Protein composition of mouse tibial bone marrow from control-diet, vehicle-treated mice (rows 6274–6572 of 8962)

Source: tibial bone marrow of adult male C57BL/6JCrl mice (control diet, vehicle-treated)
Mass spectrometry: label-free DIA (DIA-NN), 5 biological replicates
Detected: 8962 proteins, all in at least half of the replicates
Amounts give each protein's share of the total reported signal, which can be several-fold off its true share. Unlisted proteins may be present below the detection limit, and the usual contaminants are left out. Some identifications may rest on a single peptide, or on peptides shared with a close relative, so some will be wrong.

6274. Cdc6 – Cell division control protein 6 homolog [O89033]  2.1 ppm
6275. Foxo1 – Forkhead box protein O1 [Q9R1E0]  2.1 ppm
6276. Lrrc8a – Volume-regulated anion channel subunit LRRC8A [Q80WG5]  2.1 ppm
6277. Dhx33 – ATP-dependent RNA helicase DHX33 [Q80VY9]  2.1 ppm
6278. Kbtbd2 – Kelch repeat and BTB domain-containing protein 2 [G3X9X1]  2.1 ppm
6279. Smpd1 – Sphingomyelin phosphodiesterase [Q04519]  2.1 ppm
6280. Dvl2 – Segment polarity protein dishevelled homolog DVL-2 [Q60838]  2.1 ppm
6281. Brd9 – Bromodomain-containing protein 9 [Q3UQU0]  2.1 ppm
6282. Mrtfa – Myocardin-related transcription factor A [Q8K4J6]  2.1 ppm
6283. Flt4 – Vascular endothelial growth factor receptor 3 [P35917]  2.1 ppm
6284. Ciz1 – CDKN1A interacting zinc finger protein 1 [A2AN61]  2.1 ppm
6285. Orai1 – Calcium release-activated calcium channel protein 1 [Q8BWG9]  2.1 ppm
6286. Borcs8 – BLOC-1-related complex subunit 8 [Q9D6Y4]  2.1 ppm
6287. Uxs1 – UDP-glucuronic acid decarboxylase 1 [Q91XL3]  2.1 ppm
6288. Mzt2 – Mitotic-spindle organizing protein 2 [Q9CQ25]  2.1 ppm
6289. Cc2d1a – Coiled-coil and C2 domain-containing protein 1A [Q8K1A6]  2.1 ppm
6290. Ip6k1 – Inositol hexakisphosphate kinase 1 [Q6PD10]  2.1 ppm
6291. Cmklr1 – Chemerin-like receptor 1 [P97468]  2.1 ppm
6292. Mis12 – Protein MIS12 homolog [Q9CY25]  2.1 ppm
6293. Mlh1 – DNA mismatch repair protein Mlh1 [Q9JK91]  2.1 ppm
6294. Tns2 – Tensin-2 [Q8CGB6]  2.1 ppm
6295. Ckap2 – Cytoskeleton-associated protein 2 [Q3V1H1]  2.1 ppm
6296. Akap8l – A-kinase anchor protein 8-like [Q9R0L7]  2.1 ppm
6297. Nsd1 – Nuclear receptor-binding SET-domain protein 1 [E9QAE4]  2.1 ppm
6298. Mrps11 – Mitochondrial ribosomal protein S11 [Q3U8Y1]  2.1 ppm
6299. Clcn3 – Chloride channel protein [A0A6Q6Q7B9]  2.1 ppm
6300. Znf672 – Zinc finger protein 672 [Q99LH4]  2.1 ppm, seen in 4 of 5
6301. Abca7 – ATP-binding cassette sub-family A member 7 [Q91V24]  2.1 ppm
6302. Cers6 – Ceramide synthase 6 [Q8C172]  2.1 ppm, seen in 4 of 5
6303. Mad2l1bp – MAD2L1-binding protein [Q9DCX1]  2.1 ppm
6304. Tsen15 – tRNA splicing endonuclease subunit 15 [G3X8S8]  2.1 ppm
6305. Dipk2a – Divergent protein kinase domain 2A [Q3USZ8]  2.1 ppm
6306. Gtf3c3 – General transcription factor IIIC, polypeptide 3 [Q3TMP1]  2.1 ppm
6307. Sigmar1 – Sigma non-opioid intracellular receptor 1 [O55242]  2.1 ppm
6308. Bst1 – ADP-ribosyl cyclase/cyclic ADP-ribose hydrolase [A0A0R4J190]  2.1 ppm
6309. Pias1 – E3 SUMO-protein ligase PIAS1 [O88907]  2 ppm
6310. Rnf26 – E3 ubiquitin-protein ligase RNF26 [Q8BUH7]  2 ppm
6311. Znf280c – Zinc finger protein 280C [Q6P3Y5]  2 ppm
6312. Cwc25 – Pre-mRNA-splicing factor CWC25 homolog [Q9DBF7]  2 ppm
6313. Tyk2 – Non-receptor tyrosine-protein kinase TYK2 [Q9R117]  2 ppm
6314. Mblac1 – Metallo-beta-lactamase domain-containing protein 1 [Q8BWY4]  2 ppm
6315. Farp2 – FERM, ARHGEF and pleckstrin domain-containing protein 2 [Q91VS8]  2 ppm, seen in 4 of 5
6316. Ero1b – ERO1-like protein beta [Q8R2E9]  2 ppm
6317. Sik2 – Serine/threonine-protein kinase SIK2 [Q8CFH6]  2 ppm
6318. Extl2 – Exostosin-like 2 [Q9ES89]  2 ppm
6319. Sik3 – Serine/threonine-protein kinase SIK3 [Q6P4S6]  2 ppm
6320. Rab28 – Ras-related protein Rab-28 [Q99KL7]  2 ppm
6321. Serpina3b – Serine protease inhibitor A3B [Q8BYY9]  2 ppm
6322. Klhl40 – Kelch-like protein 40 [Q9D783]  2 ppm
6323. Sh3bp2 – SH3 domain-binding protein 2 [Q06649]  2 ppm
6324. Akr1b7 – Aldo-keto reductase family 1 member B7 [P21300]  2 ppm
6325. Art3 – Ecto-ADP-ribosyltransferase 3 [Q8R2G4]  2 ppm, seen in 3 of 5
6326. Pibf1 – Progesterone immunomodulatory binding factor 1 [E9Q6K3]  2 ppm
6327. Ankrd54 – Ankyrin repeat domain-containing protein 54 [Q91WK7]  2 ppm
6328. Setd2 – Histone-lysine N-methyltransferase SETD2 [E9Q5F9]  2 ppm
6329. Mrpl32 – Large ribosomal subunit protein bL32m [Q9DCI9]  2 ppm
6330. Rad54l – DNA repair and recombination protein RAD54-like [P70270]  2 ppm
6331. Tlr2 – Toll-like receptor 2 [Q9QUN7]  2 ppm
6332. Tmcc1 – Transmembrane and coiled coil domains 1 [F8WJ98]  2 ppm
6333. Zgpat – Zinc finger CCCH-type with G patch domain-containing protein [Q8VDM1]  2 ppm
6334. Rtf2 – Replication termination factor 2 [Q99K95]  2 ppm
6335. Naa80 – N-alpha-acetyltransferase 80 [Q9R123]  2 ppm
6336. Polr3d – DNA-directed RNA polymerase III subunit RPC4 [Q91WD1]  2 ppm
6337. Slc38a10 – Solute carrier family 38 member 10 [Q5I012]  2 ppm
6338. Polr3b – DNA-directed RNA polymerase III subunit RPC2 [P59470]  2 ppm
6339. Limch1 – LIM and calponin homology domains 1 [A0A571BG24]  2 ppm
6340. Trdmt1 – tRNA (cytosine(38)-C(5))-methyltransferase [O55055]  2 ppm
6341. Kdm3a – Lysine-specific demethylase 3A [Q6PCM1]  2 ppm
6342. Zhx2 – Zinc fingers and homeoboxes protein 2 [Q8C0C0]  2 ppm
6343. Piezo1 – Piezo-type mechanosensitive ion channel component 1 [E2JF22]  2 ppm
6344. mt-Nd2 – NADH-ubiquinone oxidoreductase chain 2 [P03893]  2 ppm
6345. Kiaa2013 – Uncharacterized protein KIAA2013 [Q91X21]  2 ppm
6346. Crebbp – Histone lysine acetyltransferase CREBBP [P45481]  2 ppm
6347. Eif4ebp2 – Eukaryotic translation initiation factor 4E-binding protein 2 [P70445]  2 ppm
6348. Hfe – Hereditary hemochromatosis protein homolog [P70387]  2 ppm
6349. Vps8 – Vacuolar protein sorting-associated protein 8 homolog [Q0P5W1]  2 ppm
6350. Cox16 – Cytochrome c oxidase assembly protein COX16 homolog, mitochondrial [Q9CR63]  2 ppm
6351. Wdr90 – WD repeat-containing protein 90 [Q6ZPG2]  2 ppm
6352. Crtc2 – CREB-regulated transcription coactivator 2 [Q3U182]  2 ppm
6353. Ube3b – Ubiquitin-protein ligase E3B [Q9ES34]  2 ppm
6354. Mfge8 – Lactadherin [P21956]  2 ppm
6355. Fut11 – GDP-fucose protein O-fucosyltransferase 4 [Q8BHC9]  2 ppm
6356. Ptpmt1 – Phosphatidylglycerophosphatase and protein-tyrosine phosphatase 1 [Q66GT5]  2 ppm
6357. Jph2 – Junctophilin-2 [Q9ET78]  2 ppm
6358. Msmo1 – Methylsterol monooxygenase 1 [Q9CRA4]  2 ppm, seen in 3 of 5
6359. Ddx49 – Probable ATP-dependent RNA helicase DDX49 [Q4FZF3]  2 ppm
6360. Rint1 – RAD50-interacting protein 1 [Q8BZ36]  2 ppm
6361. Paxx – Protein PAXX [Q8K0Y7]  2 ppm
6362. Tlcd4 – TLC domain-containing protein 4 [Q8CGF5]  2 ppm
6363. Tm6sf1 – Transmembrane 6 superfamily member 1 [P58749]  2 ppm
6364. Mtpap – Poly(A) RNA polymerase, mitochondrial [Q9D0D3]  2 ppm
6365. Necap1 – Adaptin ear-binding coat-associated protein 1 [Q9CR95]  2 ppm
6366. Zmym4 – Zinc finger MYM-type protein 4 [A2A791]  2 ppm
6367. Tex2 – Testis-expressed protein 2 [Q6ZPJ0]  2 ppm
6368. Diaph3 – Protein diaphanous homolog 3 [Q9Z207]  2 ppm
6369. Pgpep1 – Pyroglutamyl-peptidase 1 [Q9ESW8]  2 ppm
6370. Pbx1 – Pre-B-cell leukemia transcription factor 1 [P41778]  2 ppm
6371. Sod3 – Extracellular superoxide dismutase [Cu-Zn] [O09164]  2 ppm
6372. Smad5 – Mothers against decapentaplegic homolog 5 [P97454]  2 ppm
6373. Lpin1 – Phosphatidate phosphatase LPIN1 [Q91ZP3]  2 ppm
6374. Naa38 – N-alpha-acetyltransferase 38, NatC auxiliary subunit [Q9D2U5]  2 ppm
6375. Sft2d2 – Vesicle transport protein SFT2B [Q8VD57]  2 ppm
6376. Ralgapa2 – Ral GTPase-activating protein subunit alpha-2 [A3KGS3]  2 ppm
6377. Sclt1 – Sodium channel and clathrin linker 1 [G5E861]  2 ppm
6378. Plxna1 – Plexin-A1 [P70206]  2 ppm
6379. Enpp1 – Ectonucleotide pyrophosphatase/phosphodiesterase family member 1 [P06802]  2 ppm
6380. Lrrc41 – Leucine-rich repeat-containing protein 41 [Q8K1C9]  2 ppm
6381. Tmem126b – Complex I assembly factor TMEM126B, mitochondrial [Q9D1R1]  2 ppm
6382. Aars2 – Alanine--tRNA ligase, mitochondrial [Q14CH7]  2 ppm
6383. Nudt7 – Peroxisomal coenzyme A diphosphatase NUDT7 [Q99P30]  2 ppm
6384. Cop1 – E3 ubiquitin-protein ligase COP1 [Q9R1A8]  2 ppm
6385. Atg9a – Autophagy-related protein 9A [Q68FE2]  2 ppm
6386. Kmo – Kynurenine 3-monooxygenase [Q91WN4]  1.9 ppm
6387. Tada1 – Transcriptional adapter 1 [Q99LM9]  1.9 ppm
6388. Slc38a7 – Sodium-coupled neutral amino acid transporter 7 [Q8BWH0]  1.9 ppm
6389. Tipin – TIMELESS-interacting protein [Q91WA1]  1.9 ppm
6390. Dgkg – Diacylglycerol kinase gamma [Q91WG7]  1.9 ppm
6391. F13b – Coagulation factor XIII B chain [Q07968]  1.9 ppm
6392. Sgpp1 – Sphingosine-1-phosphate phosphatase 1 [Q9JI99]  1.9 ppm
6393. Rpap1 – RNA polymerase II-associated protein 1 [Q80TE0]  1.9 ppm
6394. Reep3 – Receptor expression-enhancing protein 3 [Q99KK1]  1.9 ppm
6395. Plod2 – procollagen-lysine 5-dioxygenase [E9Q718]  1.9 ppm
6396. Etnk1 – Ethanolamine kinase 1 [Q9D4V0]  1.9 ppm
6397. Fads1 – Acyl-CoA (8-3)-desaturase [Q920L1]  1.9 ppm
6398. Cln3 – Battenin [Q61124]  1.9 ppm
6399. Ncoa2 – Nuclear receptor coactivator 2 [Q61026]  1.9 ppm
6400. Irf2bpl – Probable E3 ubiquitin-protein ligase IRF2BPL [Q8K3X4]  1.9 ppm
6401. Gabpb1 – GA-binding protein subunit beta-1 [Q00420]  1.9 ppm
6402. Hjurp – Holliday junction recognition protein [Q6PG16]  1.9 ppm
6403. Mapk8 – Stress-activated protein kinase JNK [A6P3E4]  1.9 ppm
6404. Fuca2 – Plasma alpha-L-fucosidase [Q99KR8]  1.9 ppm
6405. Xaf1 – XIAP-associated factor 1 [Q5NBU8]  1.9 ppm
6406. Fdxacb1 – Ferredoxin-fold anticodon-binding domain-containing protein 1 homolog [Q3UY23]  1.9 ppm
6407. Nf1 – Neurofibromin [Q04690]  1.9 ppm
6408. Epor – Erythropoietin receptor [P14753]  1.9 ppm
6409. Ccnl2 – Cyclin-L2 [Q9JJA7]  1.9 ppm
6410. Znf106 – Zinc finger protein 106 [O88466]  1.9 ppm
6411. Fam133b – Protein FAM133B [Q9CVI2]  1.9 ppm
6412. Qrsl1 – Glutamyl-tRNA(Gln) amidotransferase subunit A, mitochondrial [Q9CZN8]  1.9 ppm
6413. Casq2 – Calsequestrin-2 [O09161]  1.9 ppm, seen in 3 of 5
6414. Hbb-b2 – Hemoglobin subunit beta-2 [P02089]  1.9 ppm, seen in 4 of 5
6415. Cap2 – Adenylyl cyclase-associated protein 2 [Q9CYT6]  1.9 ppm
6416. Nsmaf – Protein FAN [O35242]  1.9 ppm
6417. Ncoa1 – Nuclear receptor coactivator 1 [P70365]  1.9 ppm
6418. Kifbp – KIF-binding protein [Q6ZPU9]  1.9 ppm
6419. Dcaf10 – DDB1- and CUL4-associated factor 10 [A2AKB9]  1.9 ppm
6420. Jmjd6 – Bifunctional arginine demethylase and lysyl-hydroxylase JMJD6 [Q9ERI5]  1.9 ppm
6421. Fhip1b – FHF complex subunit HOOK-interacting protein 1B [Q3U2I3]  1.9 ppm
6422. Tsc1 – Hamartin [Q9EP53]  1.9 ppm
6423. Dffb – DNA fragmentation factor subunit beta [O54788]  1.9 ppm
6424. Sost – Sclerostin [Q99P68]  1.9 ppm, seen in 3 of 5
6425. Aggf1 – Angiogenic factor with G patch and FHA domains 1 [Q7TN31]  1.9 ppm, seen in 4 of 5
6426. Snupn – Snurportin-1 [Q80W37]  1.9 ppm
6427. Rrm2b – Ribonucleoside-diphosphate reductase subunit M2 B [Q6PEE3]  1.9 ppm
6428. Lmo2 – Rhombotin-2 [P25801]  1.9 ppm
6429. Rnf25 – E3 ubiquitin-protein ligase RNF25 [Q9QZR0]  1.9 ppm
6430. Akna – Microtubule organization protein AKNA [Q80VW7]  1.9 ppm
6431. Mtss2 – Protein MTSS 2 [Q6P9S0]  1.9 ppm
6432. Rapgef1 – Rap guanine nucleotide exchange factor (GEF) 1 [A0A5F8MPI9]  1.9 ppm
6433. Cpsf4 – Cleavage and polyadenylation specificity factor subunit 4 [B2LVG5]  1.9 ppm
6434. Tstd3 – Thiosulfate sulfurtransferase/rhodanese-like domain-containing protein 3 [Q9D0B5]  1.9 ppm
6435. Cmtm3 – CKLF-like MARVEL transmembrane domain-containing protein 3 [Q99LJ5]  1.9 ppm, seen in 4 of 5
6436. Sdf4 – 45 kDa calcium-binding protein [Q61112]  1.9 ppm
6437. Mrtfb – Megakaryoblastic leukemia 2 isoform 3 [G3X8R8]  1.9 ppm
6438. Adprm – Manganese-dependent ADP-ribose/CDP-alcohol diphosphatase [Q99KS6]  1.9 ppm
6439. Ndufaf1 – Complex I intermediate-associated protein 30, mitochondrial [A0A0R4J081]  1.9 ppm
6440. Adat3 – Probable inactive tRNA-specific adenosine deaminase-like protein 3 [Q6PAT0]  1.9 ppm
6441. Ighv4-1 – Immunoglobulin heavy variable 4-1 [A0A075B5R5]  1.9 ppm
6442. Sh3tc1 – SH3 domain and tetratricopeptide repeats 1 [G3X9F6]  1.9 ppm, seen in 4 of 5
6443. Ppm1m – Protein phosphatase 1M [Q8BU27]  1.9 ppm
6444. Hcfc2 – Host cell factor 2 [Q9D968]  1.9 ppm
6445. Cep350 – Centrosome-associated protein 350 [E9Q309]  1.9 ppm
6446. Fiz1 – Flt3-interacting zinc finger protein 1 [Q9WTJ4]  1.9 ppm
6447. Slc46a3 – Lysosomal proton-coupled steroid conjugate and bile acid symporter SLC46A3 [Q9DC26]  1.8 ppm
6448. Aasdhppt – L-aminoadipate-semialdehyde dehydrogenase-phosphopantetheinyl transferase [Q9CQF6]  1.8 ppm
6449. Lcat – Phosphatidylcholine-sterol acyltransferase [P16301]  1.8 ppm
6450. Aplf – Aprataxin and PNK-like factor [Q9D842]  1.8 ppm
6451. Vav2 – Guanine nucleotide exchange factor VAV2 [Q60992]  1.8 ppm
6452. Fbxw11 – F-box/WD repeat-containing protein 11 [Q5SRY7]  1.8 ppm
6453. Gmeb1 – Glucocorticoid modulatory element-binding protein 1 [Q9JL60]  1.8 ppm
6454. Tfdp1 – Transcription factor Dp-1 [Q08639]  1.8 ppm
6455. Col11a1 – Collagen alpha-1(XI) chain [Q61245]  1.8 ppm
6456. Ppp1r3d – Protein phosphatase 1 regulatory subunit [A2AJW4]  1.8 ppm
6457. Cmya5 – Cardiomyopathy associated 5 [E9QLJ0]  1.8 ppm, seen in 3 of 5
6458. Lrrc32 – Transforming growth factor beta activator LRRC32 [G3XA59]  1.8 ppm
6459. Csf2rb – Cytokine receptor common subunit beta [P26955]  1.8 ppm
6460. Kdm6a – Lysine-specific demethylase 6A [O70546]  1.8 ppm
6461. Ankmy2 – Ankyrin repeat and MYND domain-containing protein 2 [Q3TPE9]  1.8 ppm
6462. Rgcc – Regulator of cell cycle RGCC [Q9DBX1]  1.8 ppm
6463. Cdkn3 – Cyclin-dependent kinase inhibitor 3 [Q810P3]  1.8 ppm
6464. Muc13 – Mucin-13 [P19467]  1.8 ppm
6465. Pigb – GPI alpha-1,2-mannosyltransferase 3 [Q9JJQ0]  1.8 ppm
6466. Ppfibp1 – Liprin-beta-1 [Q8C8U0]  1.8 ppm
6467. Hcst – Hematopoietic cell signal transducer [Q9QUJ0]  1.8 ppm, seen in 4 of 5
6468. Dcaf12 – DDB1- and CUL4-associated factor 12 [Q8BGZ3]  1.8 ppm
6469. Lrrk1 – Leucine-rich repeat serine/threonine-protein kinase 1 [Q3UHC2]  1.8 ppm
6470. Cnr2 – Cannabinoid receptor 2 [P47936]  1.8 ppm
6471. Bank1 – B-cell scaffold protein with ankyrin repeats [Q80VH0]  1.8 ppm
6472. Gtf2h4 – General transcription factor IIH subunit 4 [O70422]  1.8 ppm
6473. Hps6 – BLOC-2 complex member HPS6 [Q8BLY7]  1.8 ppm
6474. Dap – Death-associated protein 1 [Q91XC8]  1.8 ppm
6475. Pms1 – PMS1 homolog 1, mismatch repair system component [Q8K119]  1.8 ppm
6476. Mbnl2 – Muscleblind-like protein 2 [Q8C181]  1.8 ppm
6477. Nudt14 – Uridine diphosphate glucose pyrophosphatase NUDT14 [Q9D142]  1.8 ppm
6478. Ccdc186 – Coiled-coil domain-containing protein 186 [Q8C9S4]  1.8 ppm
6479. Hexim2 – Protein HEXIM2 [Q3TVI4]  1.8 ppm
6480. Acot11 – Acyl-coenzyme A thioesterase 11 [Q8VHQ9]  1.8 ppm
6481. Q8K039 – Uncharacterized protein KIAA1143 homolog  1.8 ppm
6482. Slc50a1 – Sugar transporter SWEET1 [Q9CXK4]  1.8 ppm
6483. Tpcn1 – Two pore calcium channel protein 1 [Q9EQJ0]  1.8 ppm
6484. Sec14l1 – SEC14-like protein 1 [A8Y5H7]  1.8 ppm
6485. Adcy6 – Adenylate cyclase type 6 [Q01341]  1.8 ppm
6486. Lifr – Leukemia inhibitory factor receptor [P42703]  1.8 ppm
6487. Smg5 – Nonsense-mediated mRNA decay factor SMG5 [Q6ZPY2]  1.8 ppm
6488. Zswim8 – Zinc finger SWIM domain-containing protein 8 [Q3UHH1]  1.8 ppm
6489. Clec5a – C-type lectin domain family 5 member A [Q9R007]  1.8 ppm
6490. Traf6 – TNF receptor-associated factor 6 [P70196]  1.8 ppm
6491. Tsen54 – tRNA-splicing endonuclease subunit Sen54 [Q8C2A2]  1.8 ppm
6492. Nckipsd – NCK-interacting protein with SH3 domain [Q9ESJ4]  1.8 ppm
6493. Tlr13 – Toll-like receptor 13 [Q6R5N8]  1.8 ppm
6494. Dhrs13 – Dehydrogenase/reductase SDR family member 13 [Q5SS80]  1.8 ppm
6495. Jak3 – Tyrosine-protein kinase JAK3 [Q62137]  1.8 ppm
6496. Rmnd1 – Required for meiotic nuclear division protein 1 homolog [Q8CI78]  1.8 ppm
6497. Slc37a4 – Solute carrier family 37 (glucose-6-phosphate transporter), member 4 [A0A1L1SUI3]  1.8 ppm
6498. Ino80c – INO80 complex subunit C [Q8BHA0]  1.8 ppm
6499. Igkv4-68 – Immunoglobulin kappa variable 4-68 [A0A0B4J1I7]  1.8 ppm, seen in 3 of 5
6500. Tmem106a – Transmembrane protein 106A [Q8VC04]  1.8 ppm
6501. Cyp4v2 – Cytochrome P450 4V2 [Q9DBW0]  1.8 ppm
6502. Zcchc10 – Zinc finger CCHC domain-containing protein 10 [Q9CX48]  1.8 ppm, seen in 4 of 5
6503. Kdm8 – Bifunctional peptidase and arginyl-hydroxylase JMJD5 [Q9CXT6]  1.8 ppm
6504. Tmub1 – Transmembrane and ubiquitin-like domain-containing protein 1 [Q9JMG3]  1.8 ppm
6505. Ccdc97 – Coiled-coil domain-containing protein 97 [Q9DBT3]  1.8 ppm
6506. Sncg – Gamma-synuclein [Q9Z0F7]  1.8 ppm
6507. Edem3 – ER degradation-enhancing alpha-mannosidase-like protein 3 [Q2HXL6]  1.8 ppm
6508. Man1a2 – Mannosyl-oligosaccharide 1,2-alpha-mannosidase IB [P39098]  1.8 ppm
6509. Ksr1 – Kinase suppressor of Ras 1 [Q61097]  1.8 ppm
6510. Tdg – G/T mismatch-specific thymine DNA glycosylase [P56581]  1.8 ppm
6511. Rnf170 – E3 ubiquitin-protein ligase RNF170 [Q8CBG9]  1.8 ppm
6512. Zfp871 – Zinc finger protein 871 [G5E905]  1.8 ppm
6513. Wbp4 – WW domain-binding protein 4 [Q61048]  1.8 ppm
6514. Ergic2 – Endoplasmic reticulum-Golgi intermediate compartment protein 2 [Q9CR89]  1.8 ppm, seen in 4 of 5
6515. Cep250 – Centrosome-associated protein CEP250 [Q60952]  1.8 ppm
6516. Cavin4 – Caveolae-associated protein 4 [A2AMM0]  1.8 ppm, seen in 3 of 5
6517. Dach1 – Dachshund homolog 1 [Q9QYB2]  1.8 ppm
6518. Morc2a – ATPase MORC2A [Q69ZX6]  1.8 ppm
6519. Ap4m1 – AP-4 complex subunit mu-1 [Q9JKC7]  1.8 ppm
6520. Fmc1 – Protein FMC1 homolog [Q9CR13]  1.8 ppm
6521. Meak7 – MTOR-associated protein MEAK7 [Q8K0P3]  1.8 ppm
6522. Mzt1 – Mitotic-spindle organizing protein 1 [Q8BUR9]  1.8 ppm
6523. Man2a2 – Alpha-mannosidase 2x [Q8BRK9]  1.7 ppm
6524. Synpo2l – Synaptopodin 2-like protein [Q8BWB1]  1.7 ppm, seen in 3 of 5
6525. Ttc32 – Tetratricopeptide repeat protein 32 [Q9DAC7]  1.7 ppm
6526. Hide1 – Protein HIDE1 [Q75VT8]  1.7 ppm
6527. Polg – DNA polymerase subunit gamma-1 [P54099]  1.7 ppm
6528. Baiap2 – BAR/IMD domain-containing adapter protein 2 [Q8BKX1]  1.7 ppm
6529. Med8 – Mediator of RNA polymerase II transcription subunit 8 [Q9D7W5]  1.7 ppm
6530. Ino80 – Chromatin-remodeling ATPase INO80 [Q6ZPV2]  1.7 ppm
6531. Rybp – RING1 and YY1-binding protein [Q8CCI5]  1.7 ppm
6532. Abca13 – ATP-binding cassette sub-family A member 13 [Q5SSE9]  1.7 ppm
6533. Tmc8 – Transmembrane channel-like protein 8 [Q7TN58]  1.7 ppm
6534. Tab3 – TGF-beta-activated kinase 1 and MAP3K7-binding protein 3 [Q571K4]  1.7 ppm
6535. Stk11 – Serine/threonine-protein kinase STK11 [Q9WTK7]  1.7 ppm
6536. Lyz1 – Lysozyme C-1 [P17897]  1.7 ppm
6537. Dhrsx – Polyprenol dehydrogenase [Q8VBZ0]  1.7 ppm
6538. Rft1 – Man(5)GlcNAc(2)-PP-dolichol translocation protein RFT1 [Q8C3B8]  1.7 ppm
6539. Shtn1 – Shootin-1 [Q8K2Q9]  1.7 ppm
6540. Camsap2 – Calmodulin-regulated spectrin-associated protein 2 [Q8C1B1]  1.7 ppm
6541. Ikbip – IKBKB interacting protein [E9QMH7]  1.7 ppm
6542. Sdhaf2 – Succinate dehydrogenase assembly factor 2, mitochondrial [Q8C6I2]  1.7 ppm
6543. Znf330 – Zinc finger protein 330 [Q922H9]  1.7 ppm
6544. Prkd3 – Serine/threonine-protein kinase D3 [Q8K1Y2]  1.7 ppm
6545. Mthfr – Methylenetetrahydrofolate reductase [A2A7F7]  1.7 ppm
6546. H2-Ob – Histocompatibility 2, O region beta locus [O35424]  1.7 ppm
6547. Heca – Hdc homolog, cell cycle regulator [Q3V1N5]  1.7 ppm
6548. Tmf1 – TATA element modulatory factor [B9EKI3]  1.7 ppm
6549. Med28 – Mediator of RNA polymerase II transcription subunit 28 [Q920D3]  1.7 ppm
6550. Usf1 – Upstream stimulatory factor 1 [Q61069]  1.7 ppm
6551. Nfib – Nuclear factor 1 B-type [P97863]  1.7 ppm
6552. Cdc42ep5 – Cdc42 effector protein 5 [Q9Z0X0]  1.7 ppm, seen in 3 of 5
6553. Chad – Chondroadherin [O55226]  1.7 ppm, seen in 3 of 5
6554. Cmc1 – COX assembly mitochondrial protein homolog [Q9CPZ8]  1.7 ppm
6555. Znf740 – Zinc finger protein 740 [Q6NZQ6]  1.7 ppm
6556. Cenpf – Centromere protein F [E9Q3P4]  1.7 ppm
6557. Pcmtd1 – Protein-L-isoaspartate O-methyltransferase domain-containing protein 1 [P59913]  1.7 ppm
6558. Peak1 – Inactive tyrosine-protein kinase PEAK1 [Q69Z38]  1.7 ppm
6559. Abcc5 – ATP-binding cassette sub-family C member 5 [Q9R1X5]  1.7 ppm
6560. Guf1 – Translation factor Guf1, mitochondrial [Q8C3X4]  1.7 ppm
6561. Nedd9 – Enhancer of filamentation 1 [O35177]  1.7 ppm
6562. Pax5 – Paired box protein Pax-5 [Q02650]  1.7 ppm
6563. Hmgxb4 – HMG box domain containing 4 [Q80Y32]  1.7 ppm
6564. Afap1 – Actin filament-associated protein 1 [Q80YS6]  1.7 ppm
6565. Fcgr4 – Low affinity immunoglobulin gamma Fc region receptor III-A [A0A0B4J1G0]  1.7 ppm
6566. Triap1 – TP53-regulated inhibitor of apoptosis 1 [Q9D8Z2]  1.7 ppm
6567. Abcb4 – Phosphatidylcholine translocator ABCB4 [P21440]  1.7 ppm
6568. Parp4 – Protein mono-ADP-ribosyltransferase PARP4 [E9PYK3]  1.7 ppm
6569. Chsy1 – Chondroitin sulfate synthase 1 [Q6ZQ11]  1.7 ppm
6570. Tmem120a – Transmembrane protein 120A [Q8C1E7]  1.7 ppm
6571. Dntt – DNA nucleotidylexotransferase [P09838]  1.7 ppm
6572. Gatb – Glutamyl-tRNA(Gln) amidotransferase subunit B, mitochondrial [Q99JT1]  1.7 ppm